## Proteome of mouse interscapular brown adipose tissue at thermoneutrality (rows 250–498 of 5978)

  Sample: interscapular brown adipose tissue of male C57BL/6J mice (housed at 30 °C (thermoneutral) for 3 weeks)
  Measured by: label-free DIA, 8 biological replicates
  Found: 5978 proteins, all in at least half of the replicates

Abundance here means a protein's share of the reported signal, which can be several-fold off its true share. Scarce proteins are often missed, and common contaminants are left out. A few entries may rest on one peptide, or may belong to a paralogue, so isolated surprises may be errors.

  Atp5pd (ATP synthase peripheral stalk subunit d, mitochondrial) [0.058%]
  Dcn (Decorin) [0.058%]
  Ckb (Creatine kinase B-type) [0.057%]
  Trap1 (Heat shock protein 75 kDa, mitochondrial) [0.057%]
  Tubb1/Tubb4b/Tubb5/… (Tubulin beta-1 chain) [0.056%]
  Ppa1 (Inorganic pyrophosphatase) [0.056%]
  Ndufc2 (NADH dehydrogenase [ubiquinone] 1 subunit C2) [0.056%]
  Pgam2/Pgam1 (Phosphoglycerate mutase 2) [0.056%]
  Mmut (Methylmalonyl-CoA mutase, mitochondrial) [0.056%]
  Rmdn1 (Regulator of microtubule dynamics protein 1) [0.056%]
  Sdhc (Succinate dehydrogenase cytochrome b560 subunit, mitochondrial) [0.055%]
  Tmem109 (Voltage-gated monoatomic cation channel TMEM109) [0.055%]
  Atox1 (Copper transport protein ATOX1) [0.054%]
  Atp5f1d (ATP synthase F(1) complex subunit delta, mitochondrial) [0.054%]
  Ndufa7 (NADH dehydrogenase [ubiquinone] 1 alpha subcomplex subunit 7) [0.054%]
  S100a13 (Protein S100-A13) [0.053%]
  Hsp90b1/Hsp90ab1 (Endoplasmin) [0.053%]
  Lipe (Hormone-sensitive lipase) [0.053%]
  Aldh4a1 (Delta-1-pyrroline-5-carboxylate dehydrogenase, mitochondrial) [0.053%]
  Tlr13 (Toll-like receptor 13) [0.053%]
  Mtco1 (Cytochrome c oxidase subunit 1) [0.053%]
  Eci3/Eci2 (Enoyl-CoA delta isomerase 3, peroxisomal) [0.053%]
  Kgd4 (Alpha-ketoglutarate dehydrogenase component 4) [0.053%]
  Prxl2a (Peroxiredoxin-like 2A) [0.053%]
  Ndufv1 (NADH dehydrogenase [ubiquinone] flavoprotein 1, mitochondrial) [0.053%]
  Ndufa9 (NADH dehydrogenase [ubiquinone] 1 alpha subcomplex subunit 9, mitochondrial) [0.052%]
  Ndufa3 (NADH dehydrogenase [ubiquinone] 1 alpha subcomplex subunit 3) [0.051%]
  Ndufb6 (NADH dehydrogenase [ubiquinone] 1 beta subcomplex subunit 6) [0.051%]
  Clybl (Citramalyl-CoA lyase, mitochondrial) [0.05%]
  Tnnt3 (Troponin T, fast skeletal muscle) [0.05%]
  Samm50 (Sorting and assembly machinery component 50 homolog) [0.05%]
  Abcb6 (ATP-binding cassette sub-family B member 6) [0.05%]
  Letm1 (Mitochondrial proton/calcium exchanger protein) [0.049%]
  Plcl1 (Inactive phospholipase C-like protein 1) [0.049%]
  Ldhd (Probable D-lactate dehydrogenase, mitochondrial) [0.048%]
  Ak1 (Adenylate kinase isoenzyme 1) [0.048%]
  Suclg2 (Succinate--CoA ligase [GDP-forming] subunit beta, mitochondrial) [0.048%]
  Calr (Calreticulin) [0.048%]
  Q91V76 (Ester hydrolase C11orf54 homolog) [0.048%]
  Atp5me (ATP synthase F(0) complex subunit e, mitochondrial) [0.048%]
  Eif5a (Eukaryotic translation initiation factor 5A-1) [0.047%]
  Ndufs7 (NADH dehydrogenase [ubiquinone] iron-sulfur protein 7, mitochondrial) [0.047%]
  Eef2 (Elongation factor 2) [0.047%]
  Cfl1/Cfl2 (Cofilin-1) [0.047%]
  Blvrb (Flavin reductase (NADPH)) [0.047%]
  Aoc3 (Amine oxidase [copper-containing] 3) [0.046%]
  Ndufb11 (NADH dehydrogenase [ubiquinone] 1 beta subcomplex subunit 11, mitochondrial) [0.046%]
  Glud1 (Glutamate dehydrogenase 1, mitochondrial) [0.045%]
  Aifm1 (Apoptosis-inducing factor 1, mitochondrial) [0.045%]
  Rps28 (Small ribosomal subunit protein eS28) [0.045%]
  Ndufb1 (NADH dehydrogenase [ubiquinone] 1 beta subcomplex subunit 1) [0.045%]
  Fga (Fibrinogen alpha chain) [0.044%]
  Naxe (NAD(P)H-hydrate epimerase) [0.044%]
  Lonp1 (Lon protease homolog, mitochondrial) [0.044%]
  Cmpk1 (UMP-CMP kinase) [0.044%]
  Dhdh (Trans-1,2-dihydrobenzene-1,2-diol dehydrogenase) [0.044%]
  Acad10 (Acyl-CoA dehydrogenase family member 10) [0.044%]
  Tubb5/Tubb2a/Tubb2b/… (Tubulin beta-5 chain) [0.044%]
  Rab8a/Rab10/Rab8b/… (Ras-related protein Rab-8A) [0.044%]
  Hmgb1 (High mobility group protein B1) [0.044%]
  Gpx1 (Glutathione peroxidase 1) [0.043%]
  Auh (Methylglutaconyl-CoA hydratase, mitochondrial) [0.043%]
  Mccc2 (Methylcrotonoyl-CoA carboxylase beta chain, mitochondrial) [0.043%]
  Hspb1 (Heat shock protein beta-1) [0.042%]
  Tnnc2 (Troponin C, skeletal muscle) [0.042%]
  Bckdha (2-oxoisovalerate dehydrogenase subunit alpha, mitochondrial) [0.042%]
  Cisd1 (CDGSH iron-sulfur domain-containing protein 1) [0.042%]
  Ywhae (14-3-3 protein epsilon) [0.042%]
  Fgg (Fibrinogen gamma chain) [0.042%]
  Pdk2 ([Pyruvate dehydrogenase (acetyl-transferring)] kinase isozyme 2, mitochondrial) [0.042%]
  Gcsh (Glycine cleavage system H protein, mitochondrial) [0.042%]
  Myl6 (Myosin light polypeptide 6) [0.042%]
  Acaca (Acetyl-CoA carboxylase 1) [0.041%]
  Kng1 (Kininogen-1) [0.041%]
  Atp5mf (ATP synthase F(0) complex subunit f, mitochondrial) [0.041%]
  Eno3 (Beta-enolase) [0.041%]
  Arhgdia (Rho GDP-dissociation inhibitor 1) [0.041%]
  Rpsa (Small ribosomal subunit protein uS2) [0.041%]
  Slc25a11 (Mitochondrial 2-oxoglutarate/malate carrier protein) [0.04%]
  Fgb (Fibrinogen beta chain) [0.04%]
  Fn1 (Fibronectin) [0.04%]
  Mug1/Mug2 (Murinoglobulin-1) [0.04%]
  Cdc42 (Cell division control protein 42 homolog) [0.04%]
  Fkbp2 (Peptidyl-prolyl cis-trans isomerase FKBP2) [0.04%]
  Fahd2a (Oxaloacetate tautomerase Fahd2a, mitochondrial) [0.039%]
  H1-0 (Histone H1.0) [0.039%]
  Pck1 (Phosphoenolpyruvate carboxykinase, cytosolic [GTP]) [0.039%]
  Nampt (Nicotinamide phosphoribosyltransferase) [0.039%]
  Lypla1 (Acyl-protein thioesterase 1) [0.038%]
  Echdc3 (Enoyl-CoA hydratase domain-containing protein 3, mitochondrial) [0.038%]
  Pygb/Pygl/Pygm (Glycogen phosphorylase, brain form) [0.037%]
  Echdc1 (Ethylmalonyl-CoA decarboxylase) [0.037%]
  Me1 (NADP-dependent malic enzyme) [0.037%]
  Ca1 (Carbonic anhydrase 1) [0.037%]
  Hint2 (Adenosine 5'-monophosphoramidase HINT2) [0.037%]
  Ca2 (Carbonic anhydrase 2) [0.037%]
  Rpl4 (Large ribosomal subunit protein uL4) [0.037%]
  Lmna (Prelamin-A/C) [0.037%]
  Mtch2 (Mitochondrial carrier homolog 2) [0.037%]
  Cdh13 (Cadherin-13) [0.036%]
  Calu (Calumenin) [0.036%]
  Gstp1 (Glutathione S-transferase P 1) [0.036%]
  Mccc1 (Methylcrotonoyl-CoA carboxylase subunit alpha, mitochondrial) [0.036%]
  Pgm5 (Phosphoglucomutase-like protein 5) [0.035%]
  Ahsg (Alpha-2-HS-glycoprotein) [0.035%]
  Crip1 (Cysteine-rich protein 1) [0.035%]
  Gatad1 (GATA zinc finger domain-containing protein 1) [0.035%]
  Ndrg2 (Protein NDRG2) [0.035%]
  Ppp2r1a/Ppp2r1b (Serine/threonine-protein phosphatase 2A 65 kDa regulatory subunit A alpha isoform) [0.035%]
  Rtl5 (Retrotransposon Gag-like protein 5) [0.035%, detected in 5 of 8]
  Pdia6 (Protein disulfide-isomerase A6) [0.034%]
  Prkar2b (cAMP-dependent protein kinase type II-beta regulatory subunit) [0.034%]
  Pgd (6-phosphogluconate dehydrogenase, decarboxylating) [0.034%]
  Pgls (6-phosphogluconolactonase) [0.034%]
  Kyat3 (Kynurenine--oxoglutarate transaminase 3) [0.034%]
  Ephx2 (Bifunctional epoxide hydrolase 2) [0.033%]
  Rtn4 (Reticulon-4) [0.033%]
  Arf5 (ADP-ribosylation factor 5) [0.033%]
  Slc25a3 (Solute carrier family 25 member 3) [0.033%]
  Dnaja3 (DnaJ homolog subfamily A member 3, mitochondrial) [0.033%]
  Prelp (Prolargin) [0.033%]
  Psme1 (Proteasome activator complex subunit 1) [0.033%]
  Sptan1 (Spectrin alpha chain, non-erythrocytic 1) [0.033%]
  Cbr1 (Carbonyl reductase [NADPH] 1) [0.033%]
  Ndufa5 (NADH dehydrogenase [ubiquinone] 1 alpha subcomplex subunit 5) [0.032%]
  Canx (Calnexin) [0.032%]
  Actn4 (Alpha-actinin-4) [0.032%]
  Vapb (Vesicle-associated membrane protein-associated protein B) [0.032%]
  Acaa1a (3-ketoacyl-CoA thiolase A, peroxisomal) [0.032%]
  Cav2 (Caveolin-2) [0.032%]
  Ndufa6 (NADH dehydrogenase [ubiquinone] 1 alpha subcomplex subunit 6) [0.032%]
  Apoa4 (Apolipoprotein A-IV) [0.032%]
  Diaph1 (Protein diaphanous homolog 1) [0.032%]
  Myh4 (Myosin-4) [0.031%]
  Acot1/Acot4/Acot2 (Acyl-coenzyme A thioesterase 1) [0.031%]
  Bcat2 (Branched-chain-amino-acid aminotransferase, mitochondrial) [0.031%]
  Rpl27a (Large ribosomal subunit protein uL15) [0.031%]
  Ywhab (14-3-3 protein beta/alpha) [0.031%]
  Eef1d (Elongation factor 1-delta) [0.031%]
  Rps21 (Small ribosomal subunit protein eS21) [0.031%]
  Ppa2 (Inorganic pyrophosphatase 2, mitochondrial) [0.031%]
  Apoo (MICOS complex subunit Mic26) [0.031%]
  Phka2 (Phosphorylase b kinase regulatory subunit alpha, liver isoform) [0.031%]
  Ndufb3 (NADH dehydrogenase [ubiquinone] 1 beta subcomplex subunit 3) [0.031%]
  Vcp (Transitional endoplasmic reticulum ATPase) [0.031%]
  Gc (Vitamin D-binding protein) [0.03%]
  S100a11 (Protein S100-A11) [0.03%]
  Maob (Amine oxidase [flavin-containing] B) [0.03%]
  Pdk4 ([Pyruvate dehydrogenase (acetyl-transferring)] kinase isozyme 4, mitochondrial) [0.029%]
  Apoe (Apolipoprotein E) [0.029%]
  Adipoq (Adiponectin) [0.029%]
  Ndufb9 (NADH dehydrogenase [ubiquinone] 1 beta subcomplex subunit 9) [0.029%]
  Grhpr (Glyoxylate reductase/hydroxypyruvate reductase) [0.029%]
  Coq7 (NADPH-dependent 3-demethoxyubiquinone 3-hydroxylase, mitochondrial) [0.029%]
  Ezr/Msn/Rdx (Ezrin) [0.029%]
  Pgm1 (Phosphoglucomutase-1) [0.029%]
  Rps12 (Small ribosomal subunit protein eS12) [0.029%]
  Myh8/Myh4/Myh1 (Myosin-8) [0.029%]
  Fam162a (Protein FAM162A) [0.029%]
  Col6a2 (Collagen alpha-2(VI) chain) [0.029%]
  Serpinc1 (Antithrombin-III) [0.029%]
  Anp32a (Acidic leucine-rich nuclear phosphoprotein 32 family member A) [0.028%]
  Uba1 (Ubiquitin-like modifier-activating enzyme 1) [0.028%]
  Atp2a1 (Sarcoplasmic/endoplasmic reticulum calcium ATPase 1) [0.028%]
  Lap3 (Cytosol aminopeptidase) [0.028%]
  Cat (Catalase) [0.028%]
  Ube2v1/Ube2v2 (Ubiquitin-conjugating enzyme E2 variant 1) [0.028%]
  Prkaca/Prkacb (cAMP-dependent protein kinase catalytic subunit alpha) [0.028%]
  Rmdn3 (Regulator of microtubule dynamics protein 3) [0.028%]
  Got2 (Aspartate aminotransferase, mitochondrial) [0.028%]
  Hsd17b8 ((3R)-3-hydroxyacyl-CoA dehydrogenase) [0.028%]
  Gcdh (Glutaryl-CoA dehydrogenase, mitochondrial) [0.028%]
  Lgals3bp (Galectin-3-binding protein) [0.028%]
  Rab11b (Ras-related protein Rab-11B) [0.028%]
  Letmd1 (LETM1 domain-containing protein 1) [0.028%]
  Acyp2 (Acylphosphatase-2) [0.028%]
  Lamc1 (Laminin subunit gamma-1) [0.028%]
  Ddx17/Ddx5 (Probable ATP-dependent RNA helicase DDX17) [0.027%]
  Acss1 (Acetyl-coenzyme A synthetase 2-like, mitochondrial) [0.027%]
  Adh1 (Alcohol dehydrogenase 1) [0.027%]
  Hk2 (Hexokinase-2) [0.027%]
  Sptbn1 (Spectrin beta chain, non-erythrocytic 1) [0.027%]
  Q8VE95 (UPF0598 protein C8orf82 homolog) [0.027%]
  Mif (Macrophage migration inhibitory factor) [0.027%]
  Nid1 (Nidogen-1) [0.027%]
  Hnrnpk (Heterogeneous nuclear ribonucleoprotein K) [0.027%]
  Atp5po (ATP synthase peripheral stalk subunit OSCP, mitochondrial) [0.027%]
  Casq1 (Calsequestrin-1) [0.027%]
  Mpc1 (Mitochondrial pyruvate carrier 1) [0.027%]
  Rab7a (Ras-related protein Rab-7a) [0.027%]
  Etfrf1 (Electron transfer flavoprotein regulatory factor 1) [0.026%]
  Rpl6 (Large ribosomal subunit protein eL6) [0.026%]
  Slc25a1 (Tricarboxylate transport protein, mitochondrial) [0.026%]
  S100a1 (Protein S100-A1) [0.026%]
  Mb (Myoglobin) [0.026%]
  Npc2 (NPC intracellular cholesterol transporter 2) [0.026%]
  Gsto1 (Glutathione S-transferase omega-1) [0.026%]
  Ywhaq (14-3-3 protein theta) [0.026%]
  Esd (S-formylglutathione hydrolase) [0.026%]
  Mpz (Myelin protein P0) [0.026%]
  Rps19 (Small ribosomal subunit protein eS19) [0.026%]
  Txn2 (Thioredoxin, mitochondrial) [0.026%]
  Dpt (Dermatopontin) [0.026%]
  Tpm4 (Tropomyosin alpha-4 chain) [0.026%]
  Rps3 (Small ribosomal subunit protein uS3) [0.026%]
  Nit2 (Omega-amidase NIT2) [0.026%]
  Gstz1 (Maleylacetoacetate isomerase) [0.026%]
  Tomm20 (Mitochondrial import receptor subunit TOM20 homolog) [0.026%]
  Fkbp1a (Peptidyl-prolyl cis-trans isomerase FKBP1A) [0.026%]
  Ptgr3 (Prostaglandin reductase-3) [0.026%]
  Serpina1b (Alpha-1-antitrypsin 1-2) [0.025%]
  Ptgr2 (Prostaglandin reductase 2) [0.025%]
  Itgb1 (Integrin beta-1) [0.025%]
  Col6a1 (Collagen alpha-1(VI) chain) [0.025%]
  St13 (Hsc70-interacting protein) [0.025%]
  Pygl (Glycogen phosphorylase, liver form) [0.025%]
  Eef1b/Eef1d (Elongation factor 1-beta) [0.025%]
  Pfn1 (Profilin-1) [0.025%]
  Hspg2 (Basement membrane-specific heparan sulfate proteoglycan core protein) [0.025%]
  Cd99 (CD99 antigen) [0.025%]
  Dnaaf1 (Dynein axonemal assembly factor 1) [0.025%, detected in 4 of 8]
  Acadsb (Short/branched chain specific acyl-CoA dehydrogenase, mitochondrial) [0.025%]
  Stip1 (Stress-induced-phosphoprotein 1) [0.025%]
  Rps25 (Small ribosomal subunit protein eS25) [0.025%]
  Glrx5 (Glutaredoxin-related protein 5, mitochondrial) [0.025%]
  Suox (Sulfite oxidase, mitochondrial) [0.025%]
  Tln1 (Talin-1) [0.025%]
  Fahd1 (Oxaloacetate tautomerase FAHD1, mitochondrial) [0.025%]
  Gng12 (Guanine nucleotide-binding protein G(I)/G(S)/G(O) subunit gamma-12) [0.025%]
  Ptges2 (Prostaglandin E synthase 2) [0.025%]
  Tpt1 (Translationally-controlled tumor protein) [0.025%]
  Rhoc/Rhoa (Rho-related GTP-binding protein RhoC) [0.025%]
  Eci2 (Enoyl-CoA delta isomerase 2) [0.025%]
  Eftud2/Eef2 (116 kDa U5 small nuclear ribonucleoprotein component) [0.025%]
  Atp5mk (ATP synthase F(0) complex subunit k, mitochondrial) [0.024%]
  H2az1/H2az2 (Histone H2A.Z) [0.024%]
  Atp1a3/Atp1a2 (Sodium/potassium-transporting ATPase subunit alpha-3) [0.024%]
  Isca2 (Iron-sulfur cluster assembly 2 homolog, mitochondrial) [0.024%]
  Acacb/Acaca (Acetyl-CoA carboxylase 2) [0.024%]
  Pls1/Lcp1/Pls3 (Plastin-1) [0.024%]
  Lmnb1/Lmnb2/Lmna (Lamin-B1) [0.024%]
  Lrpprc (Leucine-rich PPR motif-containing protein, mitochondrial) [0.024%]
  Acot2 (Acyl-coenzyme A thioesterase 2, mitochondrial) [0.023%]
  Nipsnap2 (Protein NipSnap homolog 2) [0.023%]
  Hnrnpd (Heterogeneous nuclear ribonucleoprotein D0) [0.023%]
  Timm8a1 (Mitochondrial import inner membrane translocase subunit Tim8 A) [0.023%]
  Postn (Periostin) [0.023%]
  Cyb5r3 (NADH-cytochrome b5 reductase 3) [0.023%]
  Timm44 (Mitochondrial import inner membrane translocase subunit TIM44) [0.023%]